Title: ISW2, ISWI chromatin-remodeling complex ATPase ISW2, Saccharomyces cerevisiae

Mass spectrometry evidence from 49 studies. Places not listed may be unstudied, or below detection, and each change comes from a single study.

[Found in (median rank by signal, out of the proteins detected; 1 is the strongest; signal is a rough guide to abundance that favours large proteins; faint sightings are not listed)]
cultured cells [#1600 of 3800 (43 studies, middle half 1200 to 2200)]

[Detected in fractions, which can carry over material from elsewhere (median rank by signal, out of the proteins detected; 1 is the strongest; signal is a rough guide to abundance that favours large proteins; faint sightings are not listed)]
cultured cells, chromatin [#220 of 4300 (2 studies, 100 to 340)]
cultured cells, nucleus [#300 of 3400 (1 study)]
cultured cells, soluble fraction [#400 of 1800 (1 study)]
cultured cells, insoluble fraction [#820 of 2800 (1 study)]

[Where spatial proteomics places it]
nucleus [yeast cells]

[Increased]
heat stress (39 C) vs unstressed, supernatant fraction [high-speed sedimentation fractions of cross-linked lysate of Saccharomyces cerevisiae cells expressing Myc-tagged Tpk3]: 1.8-fold (n=3)

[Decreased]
46 °C for 10 min vs 25 °C [soluble fraction of Saccharomyces cerevisiae cultures]: 7.9-fold (n=3)
Zeocin vs untreated, in wild-type cells [chromatin fraction of alpha-factor G1-arrested Saccharomyces cerevisiae cells]: 2.3-fold (n=3)
42 °C for 60 min vs 25 °C, wild type [Saccharomyces cerevisiae cells]: 3.3-fold (n=3)
37 °C for 60 min vs 25 °C, wild type [Saccharomyces cerevisiae cells]: 6.1-fold (n=3)

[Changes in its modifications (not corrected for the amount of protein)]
S831 phosphorylation (Q08773): starvation vs exponential growth [Saccharomyces cerevisiae BY4741 cells]: 3-fold lower (n=2)
T1075 phosphorylation (Q08773): nitrogen starvation vs exponential growth, wild type [Saccharomyces cerevisiae wild-type cells grown in synthetic dextrose complete medium]: 3.1-fold higher (n=6)
T1079 phosphorylation (Q08773): rapamycin for 1 h vs untreated, in npr1 deletion cells [Saccharomyces cerevisiae cells grown in synthetic dextrose complete medium]: 3.3-fold higher (n=3)
T1079 phosphorylation (Q08773): 8 days of starvation vs exponential growth, both untreated [Saccharomyces cerevisiae cells grown in SD medium]: 18-fold higher (n=3)
T1079 phosphorylation (Q08773): nitrogen starvation vs exponential growth, wild type [Saccharomyces cerevisiae wild-type cells grown in synthetic dextrose complete medium]: 3-fold higher (n=6)
T1079 phosphorylation (Q08773): starvation vs exponential growth [Saccharomyces cerevisiae BY4741 cells]: 14-fold higher (n=2)
T1091 phosphorylation (Q08773): nitrogen starvation vs exponential growth, wild type [Saccharomyces cerevisiae wild-type cells grown in synthetic dextrose complete medium]: 3.3-fold higher (n=6)